**CTTNBP2NL (CTTNBP2 N-terminal like), Gallus gallus**

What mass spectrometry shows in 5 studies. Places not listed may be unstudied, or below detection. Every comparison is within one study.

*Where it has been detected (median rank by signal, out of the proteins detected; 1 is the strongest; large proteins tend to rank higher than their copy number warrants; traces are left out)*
• midbrain  #3000 of 5800 (1 study)
• chondrogenic micromass culture  #3700 of 5900 (1 study)
• bursa of Fabricius (Gallus gallus with Reticuloendotheliosis virus)  #3800 of 5600 (1 study)
• brain  #4400 of 6300 (1 study)

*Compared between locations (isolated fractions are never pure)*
• Gallus gallus embryo cells; migrasomes (trypsin) vs cell body: 1.4-fold lower (n=2)